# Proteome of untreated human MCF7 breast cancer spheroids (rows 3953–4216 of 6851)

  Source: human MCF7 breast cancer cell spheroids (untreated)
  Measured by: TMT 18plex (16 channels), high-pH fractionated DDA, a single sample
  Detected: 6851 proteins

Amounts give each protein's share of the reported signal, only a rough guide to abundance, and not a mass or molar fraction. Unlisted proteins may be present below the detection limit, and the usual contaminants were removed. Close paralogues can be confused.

| gene | protein name | abundance (ppm) |
| --- | --- | --- |
| POGLUT1 | Protein O-glucosyltransferase 1 | 21 |
| CHD6 | Chromodomain-helicase-DNA-binding protein 6 | 21 |
| WDR77 | Methylosome protein WDR77 | 21 |
| ADAM17 | Disintegrin and metalloproteinase domain-containing protein 17 | 21 |
| TMEM63A | Mechanosensitive cation channel TMEM63A | 21 |
| TBC1D17 | TBC1 domain family member 17 | 21 |
| TUBB2A | Tubulin beta-2A chain | 21 |
| NUP35 | Nucleoporin NUP35 | 21 |
| TRUB1 | Pseudouridylate synthase TRUB1 | 21 |
| OTUD6B | Deubiquitinase OTUD6B | 21 |
| PPP1R14B | Protein phosphatase 1 regulatory subunit 14B | 21 |
| PLGRKT | Plasminogen receptor (KT) | 21 |
| KIF1C | Kinesin-like protein KIF1C | 21 |
| GALM | Galactose mutarotase | 21 |
| NUDT1 | Oxidized purine nucleoside triphosphate hydrolase | 21 |
| AKAP1 | A-kinase anchor protein 1, mitochondrial | 21 |
| METTL2B | tRNA N(3)-cytidine methyltransferase METTL2B | 21 |
| SLU7 | Pre-mRNA-splicing factor SLU7 | 21 |
| MRPL48 | Large ribosomal subunit protein mL48 | 21 |
| PLEKHA2 | Pleckstrin homology domain-containing family A member 2 | 21 |
| LAMTOR2 | Ragulator complex protein LAMTOR2 | 21 |
| WDR46 | WD repeat-containing protein 46 | 21 |
| MTFP1 | Mitochondrial fission process protein 1 | 21 |
| RALGAPA1 | Ral GTPase-activating protein subunit alpha-1 | 21 |
| LDAF1 | Lipid droplet assembly factor 1 | 21 |
| ERCC2 | General transcription and DNA repair factor IIH helicase subunit XPD | 20 |
| USE1 | Vesicle transport protein USE1 | 20 |
| CTDSPL2 | CTD small phosphatase-like protein 2 | 20 |
| NAV1 | Neuron navigator 1 | 20 |
| GIT2 | ARF GTPase-activating protein GIT2 | 20 |
| SDE2 | Splicing regulator SDE2 | 20 |
| ATXN3 | Ataxin-3 | 20 |
| ATRN | Attractin | 20 |
| PNKP | Bifunctional polynucleotide phosphatase/kinase | 20 |
| TIMP2 | Metalloproteinase inhibitor 2 | 20 |
| NELFCD | Negative elongation factor C/D | 20 |
| ZDHHC20 | Palmitoyltransferase ZDHHC20 | 20 |
| SMARCAL1 | SWI/SNF-related matrix-associated actin-dependent regulator of chromatin subfamily A-like protein 1 | 20 |
| NOS1AP | Carboxyl-terminal PDZ ligand of neuronal nitric oxide synthase protein | 20 |
| DNAJB14 | DnaJ homolog subfamily B member 14 | 20 |
| TRIM32 | E3 ubiquitin-protein ligase TRIM32 | 20 |
| PLIN2 | Perilipin-2 | 20 |
| SUOX | Sulfite oxidase, mitochondrial | 20 |
| LIN7C | Protein lin-7 homolog C | 20 |
| NDUFAF1 | Complex I intermediate-associated protein 30, mitochondrial | 20 |
| EDEM3 | ER degradation-enhancing alpha-mannosidase-like protein 3 | 20 |
| PIN1 | Peptidyl-prolyl cis-trans isomerase NIMA-interacting 1 | 20 |
| PTBP3 | Polypyrimidine tract-binding protein 3 | 20 |
| HSD17B8 | (3R)-3-hydroxyacyl-CoA dehydrogenase | 20 |
| JUNB | Transcription factor JunB | 20 |
| SELENOH | Selenoprotein H | 20 |
| MTIF3 | Translation initiation factor IF-3, mitochondrial | 20 |
| LRWD1 | Leucine-rich repeat and WD repeat-containing protein 1 | 20 |
| ARMC10 | Armadillo repeat-containing protein 10 | 20 |
| PCTP | Phosphatidylcholine transfer protein | 20 |
| SCAMP2 | Secretory carrier-associated membrane protein 2 | 20 |
| TSEN34 | tRNA-splicing endonuclease subunit Sen34 | 20 |
| NGLY1 | Peptide-N(4)-(N-acetyl-beta-glucosaminyl)asparagine amidase | 20 |
| IGBP1 | Immunoglobulin-binding protein 1 | 20 |
| FAHD2A | Oxaloacetate tautomerase FAHD2A, mitochondrial | 20 |
| OSBPL10 | Oxysterol-binding protein-related protein 10 | 20 |
| COPS7B | COP9 signalosome complex subunit 7b | 20 |
| TMEM30A | Cell cycle control protein 50A | 20 |
| SPC24 | Kinetochore protein Spc24 | 20 |
| SERINC3 | Serine incorporator 3 | 20 |
| MT-ND1 | NADH-ubiquinone oxidoreductase chain 1 | 20 |
| STK4 | Serine/threonine-protein kinase 4 | 20 |
| RICTOR | Rapamycin-insensitive companion of mTOR | 20 |
| POLR1G | DNA-directed RNA polymerase I subunit RPA34 | 20 |
| AUH | Methylglutaconyl-CoA hydratase, mitochondrial | 20 |
| IRF2 | Interferon regulatory factor 2 | 20 |
| CEP250 | Centrosome-associated protein CEP250 | 20 |
| APOBEC3B | DNA dC->dU-editing enzyme APOBEC-3B | 20 |
| BAG5 | BAG family molecular chaperone regulator 5 | 20 |
| NHP2 | H/ACA ribonucleoprotein complex subunit 2 | 20 |
| PEX13 | Peroxisomal membrane protein PEX13 | 20 |
| SPC25 | Kinetochore protein Spc25 | 20 |
| GATA3 | Trans-acting T-cell-specific transcription factor GATA-3 | 20 |
| CEP290 | Centrosomal protein of 290 kDa | 20 |
| PEX11B | Peroxisomal membrane protein 11B | 20 |
| RAPH1 | Ras-associated and pleckstrin homology domains-containing protein 1 | 20 |
| YTHDC2 | 3'-5' RNA helicase YTHDC2 | 20 |
| SNIP1 | Smad nuclear-interacting protein 1 | 20 |
| ACYP1 | Acylphosphatase-1 | 20 |
| SAMD9 | Sterile alpha motif domain-containing protein 9 | 20 |
| PTPN9 | Tyrosine-protein phosphatase non-receptor type 9 | 20 |
| C5orf22 | UPF0489 protein C5orf22 | 20 |
| ZKSCAN1 | Zinc finger protein with KRAB and SCAN domains 1 | 20 |
| ABCA3 | Phospholipid-transporting ATPase ABCA3 | 20 |
| IGFBP5 | Insulin-like growth factor-binding protein 5 | 19 |
| MINK1 | Misshapen-like kinase 1 | 19 |
| TBC1D1 | TBC1 domain family member 1 | 19 |
| ARHGAP21 | Rho GTPase-activating protein 21 | 19 |
| ELMOD2 | ELMO domain-containing protein 2 | 19 |
| ORC3 | Origin recognition complex subunit 3 | 19 |
| FMN1 | Formin-1 | 19 |
| FARS2 | Phenylalanine--tRNA ligase, mitochondrial | 19 |
| ATG101 | Autophagy-related protein 101 | 19 |
| BRAF | Serine/threonine-protein kinase B-raf | 19 |
| PGGT1B | Geranylgeranyl transferase type-1 subunit beta | 19 |
| MLKL | Mixed lineage kinase domain-like protein | 19 |
| PRIM2 | DNA primase large subunit | 19 |
| SCD5 | Stearoyl-CoA desaturase 5 | 19 |
| TRMT2A | tRNA (uracil-5-)-methyltransferase homolog A | 19 |
| KLHL22 | Kelch-like protein 22 | 19 |
| ENOSF1 | Mitochondrial enolase superfamily member 1 | 19 |
| ERGIC2 | Endoplasmic reticulum-Golgi intermediate compartment protein 2 | 19 |
| IMPDH1 | Inosine-5'-monophosphate dehydrogenase 1 | 19 |
| C8orf82 | UPF0598 protein C8orf82 | 19 |
| TANC1 | Protein TANC1 | 19 |
| DOCK1 | Dedicator of cytokinesis protein 1 | 19 |
| AGAP3 | Arf-GAP with GTPase, ANK repeat and PH domain-containing protein 3 | 19 |
| MTMR9 | Myotubularin-related protein 9 | 19 |
| SLMAP | Sarcolemmal membrane-associated protein | 19 |
| SCO2 | Protein SCO2 homolog, mitochondrial | 19 |
| NFATC2IP | NFATC2-interacting protein | 19 |
| SPAG7 | Sperm-associated antigen 7 | 19 |
| LENG8 | Leukocyte receptor cluster member 8 | 19 |
| DGUOK | Deoxyguanosine kinase, mitochondrial | 19 |
| LTV1 | Protein LTV1 homolog | 19 |
| CA12 | Carbonic anhydrase 12 | 19 |
| TRAPPC2L | Trafficking protein particle complex subunit 2-like protein | 19 |
| JMJD6 | Bifunctional arginine demethylase and lysyl-hydroxylase JMJD6 | 19 |
| PALS2 | Protein PALS2 | 19 |
| EPN3 | Epsin-3 | 19 |
| CKS1B | Cyclin-dependent kinases regulatory subunit 1 | 19 |
| DCTN6 | Dynactin subunit 6 | 19 |
| PHF23 | PHD finger protein 23 | 19 |
| DECR2 | Peroxisomal 2,4-dienoyl-CoA reductase [(3E)-enoyl-CoA-producing] | 19 |
| MTMR1 | Phosphatidylinositol-3-phosphate phosphatase MTMR1 | 19 |
| WDR73 | Integrator complex assembly factor WDR73 | 19 |
| IFIH1 | Interferon-induced helicase C domain-containing protein 1 | 19 |
| ZNFX1 | NFX1-type zinc finger-containing protein 1 | 19 |
| PAGR1 | PAXIP1-associated glutamate-rich protein 1 | 19 |
| MDK | Midkine | 19 |
| RWDD4 | RWD domain-containing protein 4 | 19 |
| TXNDC12 | Thioredoxin domain-containing protein 12 | 19 |
| PNISR | Arginine/serine-rich protein PNISR | 19 |
| DDB2 | DNA damage-binding protein 2 | 19 |
| PLCD1 | 1-phosphatidylinositol 4,5-bisphosphate phosphodiesterase delta-1 | 19 |
| HTRA2 | Serine protease HTRA2, mitochondrial | 19 |
| JAGN1 | Protein jagunal homolog 1 | 19 |
| TIA1 | Cytotoxic granule associated RNA binding protein TIA1 | 19 |
| PTPRJ | Receptor-type tyrosine-protein phosphatase eta | 19 |
| KEAP1 | Kelch-like ECH-associated protein 1 | 19 |
| UTP18 | U3 small nucleolar RNA-associated protein 18 homolog | 19 |
| NTMT1 | N-terminal Xaa-Pro-Lys N-methyltransferase 1 | 19 |
| FCHO2 | F-BAR domain only protein 2 | 19 |
| SPDL1 | Protein Spindly | 19 |
| GLE1 | mRNA export factor GLE1 | 19 |
| SNX7 | Sorting nexin-7 | 19 |
| CAAP1 | Caspase activity and apoptosis inhibitor 1 | 19 |
| VWA8 | von Willebrand factor A domain-containing protein 8 | 19 |
| FARP1 | FERM, ARHGEF and pleckstrin domain-containing protein 1 | 19 |
| RGS19 | Regulator of G-protein signaling 19 | 19 |
| BRAP | BRCA1-associated protein | 19 |
| ZBTB8OS | Protein archease | 19 |
| SLC52A2 | Solute carrier family 52, riboflavin transporter, member 2 | 19 |
| CAMLG | Guided entry of tail-anchored proteins factor CAMLG | 19 |
| MORC3 | MORC family CW-type zinc finger protein 3 | 19 |
| HERC5 | E3 ISG15--protein ligase HERC5 | 19 |
| METTL1 | tRNA (guanine-N(7)-)-methyltransferase | 19 |
| FRA10AC1 | Protein FRA10AC1 | 19 |
| ATP11C | Phospholipid-transporting ATPase IG | 19 |
| ATG2B | Autophagy-related protein 2 homolog B | 19 |
| DMAC2L | ATP synthase subunit s, mitochondrial | 19 |
| KIF7 | Kinesin-like protein KIF7 | 19 |
| DAG1 | Dystroglycan 1 | 19 |
| EPG5 | Ectopic P granules protein 5 homolog | 19 |
| TTF2 | Transcription termination factor 2 | 19 |
| NSMCE3 | Non-structural maintenance of chromosomes element 3 homolog | 19 |
| MFGE8 | Lactadherin | 19 |
| POLR3D | DNA-directed RNA polymerase III subunit RPC4 | 19 |
| TIMM23 | Mitochondrial import inner membrane translocase subunit Tim23 | 19 |
| YIPF1 | Protein YIPF1 | 19 |
| SLC5A3 | Sodium/myo-inositol cotransporter | 19 |
| MARS2 | Methionine--tRNA ligase, mitochondrial | 18 |
| TTC13 | Tetratricopeptide repeat protein 13 | 18 |
| MEMO1 | Protein MEMO1 | 18 |
| MANBA | Beta-mannosidase | 18 |
| LRRC57 | Leucine-rich repeat-containing protein 57 | 18 |
| AIFM2 | Ferroptosis suppressor protein 1 | 18 |
| NDE1 | Nuclear distribution protein nudE homolog 1 | 18 |
| DDA1 | DET1- and DDB1-associated protein 1 | 18 |
| MRPL24 | Large ribosomal subunit protein uL24m | 18 |
| GLRX5 | Glutaredoxin-related protein 5, mitochondrial | 18 |
| USP48 | Ubiquitin carboxyl-terminal hydrolase 48 | 18 |
| CDK4 | Cyclin-dependent kinase 4 | 18 |
| YTHDF1 | YTH domain-containing family protein 1 | 18 |
| CCDC59 | Thyroid transcription factor 1-associated protein 26 | 18 |
| COMMD3 | COMM domain-containing protein 3 | 18 |
| HMG20B | SWI/SNF-related matrix-associated actin-dependent regulator of chromatin subfamily E member 1-related | 18 |
| PRKCI | Protein kinase C iota type | 18 |
| HPF1 | Histone PARylation factor 1 | 18 |
| ARID1B | AT-rich interactive domain-containing protein 1B | 18 |
| FNTB | Protein farnesyltransferase subunit beta | 18 |
| CDC123 | Translation initiation factor eIF2 assembly protein | 18 |
| KANK2 | KN motif and ankyrin repeat domain-containing protein 2 | 18 |
| HECTD4 | Probable E3 ubiquitin-protein ligase HECTD4 | 18 |
| STBD1 | Starch-binding domain-containing protein 1 | 18 |
| CD55 | Complement decay-accelerating factor | 18 |
| UBE2T | Ubiquitin-conjugating enzyme E2 T | 18 |
| ATXN1 | Ataxin-1 | 18 |
| KIDINS220 | Kinase D-interacting substrate of 220 kDa | 18 |
| MAGED1 | Melanoma-associated antigen D1 | 18 |
| COX7C | Cytochrome c oxidase subunit 7C, mitochondrial | 18 |
| SF3B4 | Splicing factor 3B subunit 4 | 18 |
| FAM32A | Protein FAM32A | 18 |
| SPECC1L | Cytospin-A | 18 |
| APPL2 | DCC-interacting protein 13-beta | 18 |
| PDP1 | [Pyruvate dehydrogenase [acetyl-transferring]]-phosphatase 1, mitochondrial | 18 |
| SEMA4C | Semaphorin-4C | 18 |
| TYMS | Thymidylate synthase | 18 |
| EXOSC1 | Exosome complex component CSL4 | 18 |
| MRPL10 | Large ribosomal subunit protein uL10m | 18 |
| PAIP2 | Polyadenylate-binding protein-interacting protein 2 | 18 |
| SHFL | Shiftless antiviral inhibitor of ribosomal frameshifting protein | 18 |
| AMZ2 | Archaemetzincin-2 | 18 |
| SOX9 | Transcription factor SOX-9 | 18 |
| RAB2B | Ras-related protein Rab-2B | 18 |
| EIF5A2 | Eukaryotic translation initiation factor 5A-2 | 18 |
| AFF4 | AF4/FMR2 family member 4 | 18 |
| COL6A2 | Collagen alpha-2(VI) chain | 18 |
| POLR3C | DNA-directed RNA polymerase III subunit RPC3 | 18 |
| DAD1 | Dolichyl-diphosphooligosaccharide--protein glycosyltransferase subunit DAD1 | 18 |
| IRF9 | Interferon regulatory factor 9 | 18 |
| SAR1B | Small COPII coat GTPase SAR1B | 18 |
| MRPS6 | Small ribosomal subunit protein bS6m | 18 |
| VPS72 | Vacuolar protein sorting-associated protein 72 homolog | 18 |
| SRBD1 | S1 RNA-binding domain-containing protein 1 | 18 |
| RMI2 | RecQ-mediated genome instability protein 2 | 18 |
| LRR1 | Leucine-rich repeat protein 1 | 18 |
| TAP1 | Antigen peptide transporter 1 | 18 |
| SIPA1L1 | Signal-induced proliferation-associated 1-like protein 1 | 18 |
| EEFSEC | Selenocysteine-specific elongation factor | 18 |
| PXMP4 | Peroxisomal membrane protein 4 | 18 |
| MIF4GD | MIF4G domain-containing protein | 18 |
| BTAF1 | TATA-binding protein-associated factor 172 | 18 |
| PLXND1 | Plexin-D1 | 18 |
| DTNA | Dystrobrevin alpha | 18 |
| ABCB10 | ATP-binding cassette sub-family B member 10, mitochondrial | 18 |
| ACAD8 | Isobutyryl-CoA dehydrogenase, mitochondrial | 18 |
| TBC1D2B | TBC1 domain family member 2B | 18 |
| XIAP | E3 ubiquitin-protein ligase XIAP | 17 |
| SPAG5 | Sperm-associated antigen 5 | 17 |
| YIF1B | Protein YIF1B | 17 |
| TIMP3 | Metalloproteinase inhibitor 3 | 17 |
| EPN2 | Epsin-2 | 17 |
| CTBS | Di-N-acetylchitobiase | 17 |
| INCENP | Inner centromere protein | 17 |
| HLCS | Biotin--protein ligase | 17 |
| SSR1 | Translocon-associated protein subunit alpha | 17 |
| VPS13D | Intermembrane lipid transfer protein VPS13D | 17 |
| LYRM4 | LYR motif-containing protein 4 | 17 |
| SLC25A17 | Peroxisomal membrane protein PMP34 | 17 |
| PTPRG | Receptor-type tyrosine-protein phosphatase gamma | 17 |
| HAUS8 | HAUS augmin-like complex subunit 8 | 17 |
| FAM98A | Protein FAM98A | 17 |
| ATL2 | Atlastin-2 | 17 |
| THTPA | Thiamine-triphosphatase | 17 |
| TSC22D3 | TSC22 domain family protein 3 | 17 |
| CCM2 | Cerebral cavernous malformations 2 protein | 17 |
| SUGP1 | SURP and G-patch domain-containing protein 1 | 17 |
| MCUR1 | Mitochondrial calcium uniporter regulator 1 | 17 |